**Hemopexin (TRIM3) in Oryctolagus cuniculus**

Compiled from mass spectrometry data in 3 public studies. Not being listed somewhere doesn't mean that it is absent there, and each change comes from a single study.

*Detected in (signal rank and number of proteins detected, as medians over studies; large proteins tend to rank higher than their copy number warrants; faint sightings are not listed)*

- heart left ventricle — no. 230 of 4300 (1 study)
- liver — no. 290 of 1100 (1 study)
- liver (Oryctolagus cuniculus with Rabbit haemorrhagic disease virus) — no. 400 of 1200 (1 study)

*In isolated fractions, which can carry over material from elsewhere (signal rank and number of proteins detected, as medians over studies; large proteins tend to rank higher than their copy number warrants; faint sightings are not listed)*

- blood serum, depleted of abundant proteins — no. 5 of 310 (1 study)
- blood serum, depleted of abundant proteins (Oryctolagus cuniculus with Schistosoma japonicum) — no. 8 of 280 (1 study)

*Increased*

- 6 weeks after Schistosoma japonicum infection vs before infection — serum of New Zealand rabbits depleted of albumin and IgG — 2x (n=3, technical repeats)